== ACADS (Uncharacterized protein) in Gallus gallus ==

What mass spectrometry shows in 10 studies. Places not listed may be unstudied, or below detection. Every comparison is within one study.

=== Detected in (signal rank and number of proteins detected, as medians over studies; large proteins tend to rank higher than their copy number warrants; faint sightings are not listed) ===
  liver — rank 540 of 3300 (2 studies, 490 to 580)
  chondrogenic micromass culture — rank 1300 of 5900 (1 study)
  DT40 cells — rank 1300 of 5100 (2 studies, 1000 to 1500)
  bursa of Fabricius (Gallus gallus with Reticuloendotheliosis virus) — rank 2000 of 5600 (1 study)
  brain — rank 2700 of 6300 (1 study)
  midbrain — rank 3000 of 5800 (1 study)

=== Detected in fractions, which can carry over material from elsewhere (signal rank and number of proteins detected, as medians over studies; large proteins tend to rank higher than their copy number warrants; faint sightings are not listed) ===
  pectoralis major muscle, sarcoplasmic reticulum — rank 210 of 1700 (1 study)

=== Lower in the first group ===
  day 15 vs day 1 of chondrogenic culture, in chondrogenic micromass cultures from chicken embryonic limb bud chondroprogenitor cells: 1.5-fold (n=3)

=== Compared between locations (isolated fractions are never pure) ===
  migrasomes (trypsin) vs cell body, in Gallus gallus embryo cells: 1.6-fold higher (n=2)